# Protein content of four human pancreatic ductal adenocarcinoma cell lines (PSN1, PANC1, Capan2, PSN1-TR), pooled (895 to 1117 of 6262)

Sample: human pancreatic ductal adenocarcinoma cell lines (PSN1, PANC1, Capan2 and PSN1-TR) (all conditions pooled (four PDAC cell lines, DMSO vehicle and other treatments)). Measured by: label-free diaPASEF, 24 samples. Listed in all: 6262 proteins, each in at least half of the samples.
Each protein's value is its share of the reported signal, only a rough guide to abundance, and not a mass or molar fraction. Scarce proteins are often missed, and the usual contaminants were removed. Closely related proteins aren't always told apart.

| gene | description | amount (%) | found in |
| --- | --- | --- | --- |
| OGDH | 2-oxoglutarate dehydrogenase complex component E1 | 0.022 | 24/24 |
| PTPN11 | Tyrosine-protein phosphatase non-receptor type 11 | 0.022 | 24/24 |
| AGPS | Alkyldihydroxyacetonephosphate synthase, peroxisomal | 0.022 | 24/24 |
| ARHGEF12 | Rho guanine nucleotide exchange factor 12 | 0.022 | 24/24 |
| HMGA1 | High mobility group protein HMG-I/HMG-Y | 0.022 | 24/24 |
| SMU1 | WD40 repeat-containing protein SMU1 | 0.022 | 24/24 |
| COX4I1 | Cytochrome c oxidase subunit 4 isoform 1, mitochondrial | 0.022 | 24/24 |
| COL6A1 | Collagen alpha-1(VI) chain | 0.022 | 20/24 |
| NDUFS5 | NADH dehydrogenase [ubiquinone] iron-sulfur protein 5 | 0.022 | 24/24 |
| RANGAP1 | Ran GTPase-activating protein 1 | 0.022 | 24/24 |
| UQCRFS1 | Cytochrome b-c1 complex subunit Rieske, mitochondrial | 0.022 | 24/24 |
| DNAJB1 | DnaJ homolog subfamily B member 1 | 0.022 | 24/24 |
| FUS | RNA-binding protein FUS | 0.022 | 24/24 |
| SORD | Sorbitol dehydrogenase | 0.022 | 24/24 |
| DLAT | Dihydrolipoyllysine-residue acetyltransferase component of pyruvate dehydrogenase complex, mitochondrial | 0.022 | 24/24 |
| GSTA5 | Glutathione S-transferase A5 | 0.022 | 21/24 |
| UGGT1 | UDP-glucose:glycoprotein glucosyltransferase 1 | 0.022 | 24/24 |
| VARS1 | Valine--tRNA ligase | 0.022 | 24/24 |
| ANP32E | Acidic leucine-rich nuclear phosphoprotein 32 family member E | 0.022 | 24/24 |
| CYFIP1 | Cytoplasmic FMR1-interacting protein 1 | 0.022 | 24/24 |
| PGAM5 | Serine/threonine-protein phosphatase PGAM5, mitochondrial | 0.022 | 24/24 |
| HNRNPUL2 | Heterogeneous nuclear ribonucleoprotein U-like protein 2 | 0.021 | 24/24 |
| HUWE1 | E3 ubiquitin-protein ligase HUWE1 | 0.021 | 24/24 |
| PRKRA | Interferon-inducible double-stranded RNA-dependent protein kinase activator A | 0.021 | 24/24 |
| TBRG4 | FAST kinase domain-containing protein 4 | 0.021 | 24/24 |
| WDR12 | Ribosome biogenesis protein WDR12 | 0.021 | 24/24 |
| FLYWCH2 | FLYWCH family member 2 | 0.021 | 24/24 |
| DTYMK | Thymidylate kinase | 0.021 | 24/24 |
| ODF2 | Outer dense fiber protein 2 | 0.021 | 23/24 |
| COX6A1 | Cytochrome c oxidase subunit 6A1, mitochondrial | 0.021 | 24/24 |
| STT3B | Dolichyl-diphosphooligosaccharide--protein glycosyltransferase subunit STT3B | 0.021 | 24/24 |
| CDCP1 | CUB domain-containing protein 1 | 0.021 | 24/24 |
| NIT2 | Omega-amidase NIT2 | 0.021 | 24/24 |
| FLII | Protein flightless-1 homolog | 0.021 | 24/24 |
| ASPH | Aspartyl/asparaginyl beta-hydroxylase | 0.021 | 24/24 |
| TWF1 | Twinfilin-1 | 0.021 | 24/24 |
| RBM8A | RNA-binding protein 8A | 0.021 | 24/24 |
| EBNA1BP2 | Probable rRNA-processing protein EBP2 | 0.021 | 24/24 |
| NFKB2 | Nuclear factor NF-kappa-B p100 subunit | 0.021 | 24/24 |
| PRKAR2A | cAMP-dependent protein kinase type II-alpha regulatory subunit | 0.021 | 24/24 |
| CTPS1 | CTP synthase 1 | 0.021 | 24/24 |
| PACSIN2 | Protein kinase C and casein kinase substrate in neurons protein 2 | 0.021 | 24/24 |
| AK4 | Adenylate kinase 4, mitochondrial | 0.021 | 16/24 |
| ACOX1 | Peroxisomal acyl-coenzyme A oxidase 1 | 0.021 | 24/24 |
| MTDH | Protein LYRIC | 0.021 | 24/24 |
| DNM2 | Dynamin-2 | 0.021 | 24/24 |
| UBXN1 | UBX domain-containing protein 1 | 0.021 | 24/24 |
| UBTF | Nucleolar transcription factor 1 | 0.021 | 24/24 |
| CORO1C | Coronin-1C | 0.021 | 24/24 |
| CPT1A | Carnitine O-palmitoyltransferase 1, liver isoform | 0.021 | 24/24 |
| RPL36A/RPL36AL | Large ribosomal subunit protein eL42 | 0.021 | 24/24 |
| PSMD8 | 26S proteasome non-ATPase regulatory subunit 8 | 0.021 | 24/24 |
| EPHA2 | Ephrin type-A receptor 2 | 0.021 | 24/24 |
| COPS6 | COP9 signalosome complex subunit 6 | 0.021 | 24/24 |
| GTF2F2 | General transcription factor IIF subunit 2 | 0.021 | 24/24 |
| HARS1 | Histidine--tRNA ligase, cytoplasmic | 0.021 | 24/24 |
| U2AF2 | Splicing factor U2AF 65 kDa subunit | 0.021 | 24/24 |
| FAM98A | Protein FAM98A | 0.021 | 24/24 |
| RPL22 | Large ribosomal subunit protein eL22 | 0.021 | 24/24 |
| ABHD14B | Putative protein-lysine deacylase ABHD14B | 0.021 | 24/24 |
| CKAP5 | Cytoskeleton-associated protein 5 | 0.021 | 24/24 |
| CKAP4 | Cytoskeleton-associated protein 4 | 0.021 | 24/24 |
| IARS2 | Isoleucine--tRNA ligase, mitochondrial | 0.021 | 24/24 |
| UGP2 | UTP--glucose-1-phosphate uridylyltransferase | 0.021 | 24/24 |
| PNO1 | RNA-binding protein PNO1 | 0.021 | 24/24 |
| DKC1 | H/ACA ribonucleoprotein complex subunit DKC1 | 0.021 | 24/24 |
| USP7 | Ubiquitin carboxyl-terminal hydrolase 7 | 0.021 | 24/24 |
| TOMM70 | Mitochondrial import receptor subunit TOM70 | 0.02 | 24/24 |
| MAPK1 | Mitogen-activated protein kinase 1 | 0.02 | 24/24 |
| CNOT1 | CCR4-NOT transcription complex subunit 1 | 0.02 | 24/24 |
| LASP1 | LIM and SH3 domain protein 1 | 0.02 | 24/24 |
| RAB21 | Ras-related protein Rab-21 | 0.02 | 24/24 |
| SLC16A1 | Monocarboxylate transporter 1 | 0.02 | 24/24 |
| GNAI2 | Guanine nucleotide-binding protein G(i) subunit alpha-2 | 0.02 | 24/24 |
| MCM6 | DNA replication licensing factor MCM6 | 0.02 | 24/24 |
| VAMP8 | Vesicle-associated membrane protein 8 | 0.02 | 24/24 |
| DDX21 | Nucleolar RNA helicase 2 | 0.02 | 24/24 |
| MCM3 | DNA replication licensing factor MCM3 | 0.02 | 24/24 |
| CDV3 | Protein CDV3 homolog | 0.02 | 24/24 |
| TOP1 | DNA topoisomerase 1 | 0.02 | 24/24 |
| CPSF6 | Cleavage and polyadenylation specificity factor subunit 6 | 0.02 | 24/24 |
| OGFR | Opioid growth factor receptor | 0.02 | 24/24 |
| RAB2A | Ras-related protein Rab-2A | 0.02 | 24/24 |
| CSTF1 | Cleavage stimulation factor subunit 1 | 0.02 | 24/24 |
| UAP1 | UDP-N-acetylhexosamine pyrophosphorylase | 0.02 | 24/24 |
| ME2 | NAD-dependent malic enzyme, mitochondrial | 0.02 | 24/24 |
| SPINT2 | Kunitz-type protease inhibitor 2 | 0.02 | 24/24 |
| CALB2 | Calretinin | 0.02 | 19/24 |
| PGRMC1 | Membrane-associated progesterone receptor component 1 | 0.02 | 24/24 |
| GLCCI1 | Glucocorticoid-induced transcript 1 protein | 0.02 | 24/24 |
| PTCD3 | Small ribosomal subunit protein mS39 | 0.02 | 24/24 |
| ESYT2 | Extended synaptotagmin-2 | 0.02 | 24/24 |
| ASNS | Asparagine synthetase [glutamine-hydrolyzing] | 0.02 | 24/24 |
| ASPM | Abnormal spindle-like microcephaly-associated protein | 0.02 | 24/24 |
| ACACA | Acetyl-CoA carboxylase 1 | 0.02 | 24/24 |
| PPAT | Amidophosphoribosyltransferase | 0.02 | 24/24 |
| EPS8 | Epidermal growth factor receptor kinase substrate 8 | 0.02 | 24/24 |
| KRAS | GTPase KRas | 0.02 | 24/24 |
| GCLM | Glutamate--cysteine ligase regulatory subunit | 0.02 | 24/24 |
| METAP1 | Methionine aminopeptidase 1 | 0.02 | 24/24 |
| MAP2K1 | Dual specificity mitogen-activated protein kinase kinase 1 | 0.02 | 24/24 |
| PIP4K2C | Phosphatidylinositol 5-phosphate 4-kinase type-2 gamma | 0.02 | 24/24 |
| CHMP2B | Charged multivesicular body protein 2b | 0.02 | 21/24 |
| KPNA6 | Importin subunit alpha-7 | 0.02 | 24/24 |
| POLK | DNA polymerase kappa | 0.02 | 23/24 |
| VPS16 | Vacuolar protein sorting-associated protein 16 homolog | 0.02 | 24/24 |
| FLOT2 | Flotillin-2 | 0.02 | 24/24 |
| ACO1 | Cytoplasmic aconitate hydratase | 0.02 | 24/24 |
| HCFC1 | Host cell factor 1 | 0.02 | 24/24 |
| SYNJ2BP | Synaptojanin-2-binding protein | 0.02 | 24/24 |
| EXOSC10 | Exosome complex component 10 | 0.02 | 24/24 |
| ABCE1 | ATP-binding cassette sub-family E member 1 | 0.02 | 24/24 |
| RPSA | Small ribosomal subunit protein uS2 | 0.02 | 24/24 |
| NUP205 | Nuclear pore complex protein Nup205 | 0.02 | 24/24 |
| USP29 | Ubiquitin carboxyl-terminal hydrolase 29 | 0.02 | 24/24 |
| CHD4 | Chromodomain-helicase-DNA-binding protein 4 | 0.02 | 24/24 |
| SGPL1 | Sphingosine-1-phosphate lyase 1 | 0.02 | 24/24 |
| PRPSAP2 | Phosphoribosyl pyrophosphate synthase-associated protein 2 | 0.02 | 24/24 |
| SCAMP3 | Secretory carrier-associated membrane protein 3 | 0.02 | 24/24 |
| MCFD2 | Multiple coagulation factor deficiency protein 2 | 0.02 | 24/24 |
| ASAP2 | Arf-GAP with SH3 domain, ANK repeat and PH domain-containing protein 2 | 0.02 | 24/24 |
| NOP56 | Nucleolar protein 56 | 0.02 | 24/24 |
| PPP6C | Serine/threonine-protein phosphatase 6 catalytic subunit | 0.02 | 24/24 |
| NENF | Neudesin | 0.02 | 24/24 |
| GNE | Bifunctional UDP-N-acetylglucosamine 2-epimerase/N-acetylmannosamine kinase | 0.019 | 24/24 |
| DYNC1I2 | Cytoplasmic dynein 1 intermediate chain 2 | 0.019 | 24/24 |
| NUCB1 | Nucleobindin-1 | 0.019 | 24/24 |
| LMAN1 | Protein ERGIC-53 | 0.019 | 24/24 |
| NOP10 | H/ACA ribonucleoprotein complex subunit 3 | 0.019 | 24/24 |
| EHD2 | EH domain-containing protein 2 | 0.019 | 24/24 |
| TMEM43 | Transmembrane protein 43 | 0.019 | 24/24 |
| EIF5B | Eukaryotic translation initiation factor 5B | 0.019 | 24/24 |
| APCDD1L | Protein APCDD1-like | 0.019 | 24/24 |
| SEC61A2 | Protein transport protein Sec61 subunit alpha isoform 2 | 0.019 | 23/24 |
| FDPS | Farnesyl pyrophosphate synthase | 0.019 | 24/24 |
| SUPT6H | Transcription elongation factor SPT6 | 0.019 | 24/24 |
| NOL10 | Nucleolar protein 10 | 0.019 | 24/24 |
| NAE1 | NEDD8-activating enzyme E1 regulatory subunit | 0.019 | 24/24 |
| POLR2D | DNA-directed RNA polymerase II subunit RPB4 | 0.019 | 24/24 |
| S100A16 | Protein S100-A16 | 0.019 | 24/24 |
| RPS6KA3 | Ribosomal protein S6 kinase alpha-3 | 0.019 | 24/24 |
| SNX1 | Sorting nexin-1 | 0.019 | 24/24 |
| NCLN | BOS complex subunit NCLN | 0.019 | 24/24 |
| FARSA | Phenylalanine--tRNA ligase alpha subunit | 0.019 | 24/24 |
| AGK | Acylglycerol kinase, mitochondrial | 0.019 | 24/24 |
| NES | Nestin | 0.019 | 24/24 |
| ATL3 | Atlastin-3 | 0.019 | 24/24 |
| DCTPP1 | dCTP pyrophosphatase 1 | 0.019 | 24/24 |
| PDLIM5 | PDZ and LIM domain protein 5 | 0.019 | 24/24 |
| FTSJ3 | pre-rRNA 2'-O-ribose RNA methyltransferase FTSJ3 | 0.019 | 24/24 |
| AP1M1 | AP-1 complex subunit mu-1 | 0.019 | 24/24 |
| PRRC1 | Protein PRRC1 | 0.019 | 24/24 |
| PICALM | Phosphatidylinositol-binding clathrin assembly protein | 0.019 | 24/24 |
| CCDC136 | Coiled-coil domain-containing protein 136 | 0.019 | 24/24 |
| CYRIB | CYFIP-related Rac1 interactor B | 0.019 | 24/24 |
| RPS27L | Ribosomal protein eS27-like | 0.019 | 24/24 |
| RPL31 | Large ribosomal subunit protein eL31 | 0.019 | 24/24 |
| AHCYL1 | S-adenosylhomocysteine hydrolase-like protein 1 | 0.019 | 24/24 |
| ETFB | Electron transfer flavoprotein subunit beta | 0.019 | 24/24 |
| GEMIN5 | Gem-associated protein 5 | 0.019 | 24/24 |
| SDAD1 | Protein SDA1 homolog | 0.019 | 24/24 |
| PAFAH1B2 | Platelet-activating factor acetylhydrolase IB subunit alpha2 | 0.019 | 24/24 |
| UBE2K | Ubiquitin-conjugating enzyme E2 K | 0.019 | 24/24 |
| DDAH1 | N(G),N(G)-dimethylarginine dimethylaminohydrolase 1 | 0.019 | 24/24 |
| DNAAF5 | Dynein axonemal assembly factor 5 | 0.019 | 24/24 |
| ZC3HAV1 | Zinc finger CCCH-type antiviral protein 1 | 0.019 | 24/24 |
| BMS1 | Ribosome biogenesis protein BMS1 homolog | 0.019 | 24/24 |
| NUDT5 | ADP-sugar pyrophosphatase | 0.019 | 24/24 |
| HMGB3 | High mobility group protein B3 | 0.019 | 24/24 |
| NPLOC4 | Nuclear protein localization protein 4 homolog | 0.019 | 24/24 |
| ENSA | Alpha-endosulfine | 0.019 | 24/24 |
| RAD23A | UV excision repair protein RAD23 homolog A | 0.019 | 21/24 |
| PSMB7 | Proteasome subunit beta type-7 | 0.019 | 24/24 |
| ERBIN | Erbin | 0.019 | 24/24 |
| EIF3H | Eukaryotic translation initiation factor 3 subunit H | 0.018 | 24/24 |
| NDUFS1 | NADH-ubiquinone oxidoreductase 75 kDa subunit, mitochondrial | 0.018 | 24/24 |
| EMG1 | Ribosomal RNA small subunit methyltransferase NEP1 | 0.018 | 24/24 |
| ARPC1A | Actin-related protein 2/3 complex subunit 1A | 0.018 | 24/24 |
| AKR1C3 | Aldo-keto reductase family 1 member C3 | 0.018 | 15/24 |
| ATP6V1G1 | V-type proton ATPase subunit G 1 | 0.018 | 23/24 |
| LARS1 | Leucine--tRNA ligase, cytoplasmic | 0.018 | 24/24 |
| SARS1 | Serine--tRNA ligase, cytoplasmic | 0.018 | 24/24 |
| PTMS | Parathymosin | 0.018 | 24/24 |
| COPS2 | COP9 signalosome complex subunit 2 | 0.018 | 24/24 |
| SBDS | Ribosome maturation protein SBDS | 0.018 | 24/24 |
| ATP6V1A | V-type proton ATPase catalytic subunit A | 0.018 | 24/24 |
| LSM8 | U6 snRNA-associated Sm-like protein LSm8 | 0.018 | 24/24 |
| CLIC4 | Chloride intracellular channel protein 4 | 0.018 | 24/24 |
| AGFG1 | Arf-GAP domain and FG repeat-containing protein 1 | 0.018 | 24/24 |
| CSNK2B | Casein kinase II subunit beta | 0.018 | 24/24 |
| SLK | STE20-like serine/threonine-protein kinase | 0.018 | 24/24 |
| TMEM205 | Transmembrane protein 205 | 0.018 | 24/24 |
| DENR | Density-regulated protein | 0.018 | 24/24 |
| SEC61B | Protein transport protein Sec61 subunit beta | 0.018 | 24/24 |
| PGM2 | Phosphopentomutase | 0.018 | 24/24 |
| SLC25A3 | Solute carrier family 25 member 3 | 0.018 | 24/24 |
| DNAJB11 | DnaJ homolog subfamily B member 11 | 0.018 | 24/24 |
| ACOT2 | Acyl-coenzyme A thioesterase 2, mitochondrial | 0.018 | 24/24 |
| EGFR | Epidermal growth factor receptor | 0.018 | 24/24 |
| CEP85L | Centrosomal protein of 85 kDa-like | 0.018 | 21/24 |
| PLS1 | Plastin-1 | 0.018 | 24/24 |
| MTHFD2 | Bifunctional methylenetetrahydrofolate dehydrogenase/cyclohydrolase, mitochondrial | 0.018 | 24/24 |
| DPYSL2 | Dihydropyrimidinase-related protein 2 | 0.018 | 24/24 |
| MOGS | Mannosyl-oligosaccharide glucosidase | 0.018 | 24/24 |
| RPS23 | Small ribosomal subunit protein uS12 | 0.018 | 21/24 |
| WDR44 | WD repeat-containing protein 44 | 0.018 | 24/24 |
| HIP1 | Huntingtin-interacting protein 1 | 0.018 | 24/24 |
| MYO6 | Unconventional myosin-VI | 0.018 | 24/24 |
| TPM1 | Tropomyosin alpha-1 chain | 0.018 | 24/24 |
| TOP2B | DNA topoisomerase 2-beta | 0.018 | 24/24 |
| LETM1 | Mitochondrial proton/calcium exchanger protein | 0.018 | 24/24 |
| BAG6 | Large proline-rich protein BAG6 | 0.018 | 24/24 |
| PSMD10 | 26S proteasome non-ATPase regulatory subunit 10 | 0.018 | 24/24 |
| SEPHS1 | Selenide, water dikinase 1 | 0.018 | 24/24 |
| SSR4 | Translocon-associated protein subunit delta | 0.018 | 24/24 |
| PLPBP | Pyridoxal phosphate homeostasis protein | 0.018 | 24/24 |
| LSM4 | U6 snRNA-associated Sm-like protein LSm4 | 0.018 | 24/24 |
| SAMD4B | Protein Smaug homolog 2 | 0.018 | 24/24 |
| PPP1R12A | Protein phosphatase 1 regulatory subunit 12A | 0.018 | 24/24 |
| RPL28 | Large ribosomal subunit protein eL28 | 0.018 | 24/24 |
| BLMH | Bleomycin hydrolase | 0.018 | 24/24 |
| FKBP2 | Peptidyl-prolyl cis-trans isomerase FKBP2 | 0.018 | 24/24 |
| PNPT1 | Polyribonucleotide nucleotidyltransferase 1, mitochondrial | 0.018 | 24/24 |